N-Methylphenylalanine

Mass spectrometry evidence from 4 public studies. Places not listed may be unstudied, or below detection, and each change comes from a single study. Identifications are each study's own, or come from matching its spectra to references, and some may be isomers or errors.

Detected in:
feces (Homo sapiens): 2 studies
fruit (Eriobotrya japonica): 1 study
A549 cells (Homo sapiens): 1 study